**IPO5 (Importin 5), Bos taurus**

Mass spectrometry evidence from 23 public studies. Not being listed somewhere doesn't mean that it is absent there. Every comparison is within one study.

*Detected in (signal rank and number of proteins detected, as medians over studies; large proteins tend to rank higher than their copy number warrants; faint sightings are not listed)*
granulosa cells; #130 of 4100 (1 study)
arcuate nucleus; #220 of 4300 (1 study)
oocytes; #110 of 840 (1 study)
rumen epithelium; #280 of 3000 (1 study)
submandibular gland; #300 of 3100 (1 study)
MDBK cells (Bos taurus with Caprine alphaherpesvirus 1); #370 of 3100 (1 study)
MDBK cells; #390 of 3100 (1 study)
kidney; #540 of 5200 (1 study)
corpus luteum; #320 of 1700 (1 study)
blastocyst; #360 of 2200 (2 studies, 300 to 420)
endometrial epithelial cells; #350 of 1700 (1 study)
anterior pituitary; #550 of 3800 (1 study)
testis; #640 of 4400 (1 study)
skeletal muscle; #350 of 940 (1 study)
embryo; #490 of 1700 (1 study)
8-12 cell embryo; #520 of 1600 (1 study)
cerebral cortex; #660 of 1200 (1 study)
cumulus cells; #910 of 2100 (1 study)
sperm; #930 of 2000 (2 studies, 570 to 1300)
myoblasts; #2000 of 4800 (1 study)

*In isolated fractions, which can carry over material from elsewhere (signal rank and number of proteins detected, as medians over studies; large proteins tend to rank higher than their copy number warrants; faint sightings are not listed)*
lens cortex, insoluble fraction; #110 of 1200 (1 study)
lens cortex, soluble fraction; #91 of 710 (1 study)
BL20 cells, extracellular vesicles (Bos taurus with Theileria annulata); #210 of 810 (1 study)
uterine fluid, extracellular vesicles; #500 of 2100 (1 study)